## Mus musculus Tll1 (Tolloid-like protein 1)

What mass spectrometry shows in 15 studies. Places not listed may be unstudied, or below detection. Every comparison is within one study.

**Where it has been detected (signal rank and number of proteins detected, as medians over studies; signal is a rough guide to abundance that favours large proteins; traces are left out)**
pericytes — no. 2400 of 5000 (1 study)
embryonic fibroblasts — no. 3900 of 7700 (5 studies, 2900 to 5300)
cortical neurons — no. 4200 of 8600 (1 study)
primary neurons — no. 4500 of 9200 (1 study)

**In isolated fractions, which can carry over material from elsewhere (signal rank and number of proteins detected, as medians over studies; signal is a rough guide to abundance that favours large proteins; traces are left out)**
brain endothelial cells, culture medium — no. 420 of 2000 (1 study)
SCLC cells, extracellular vesicles — no. 670 of 2300 (1 study)

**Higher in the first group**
conditioned medium of lethally irradiated mouse 3T3-J2 fibroblast feeder cells; low-quality vs standard-quality feeder layer, medium at 16 h: 45x (n=3)
secreted proteins in concentrated culture supernatant of mouse 9091 pancreatic cancer cells; trametinib plus nintedanib (3 days) vs untreated: quantified only in 9091 day 3 (n=3)
secreted proteins in concentrated culture supernatant of mouse 9091 pancreatic cancer cells; trametinib plus nintedanib (7 days) vs untreated: quantified only in 9091 day 7 (n=3)
cytoplasmic fraction of bone marrow cells from INR leukemic mice co-cultured with bone marrow endothelial cells; Compound 27 Elovl1 inhibitor (5 days) vs vehicle: 1.7x (n=3)

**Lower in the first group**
mouse embryonic fibroblasts and early iPSC colonies during reprogramming with Yamanaka factors; day 3 vs day 0 of reprogramming, CYLD-deficient: 1.7x (n=3)
conditioned medium of cultured pancreatic cancer cells derived from KPCP mouse tumors; BB94 vs DMSO: 1.8x (n=3)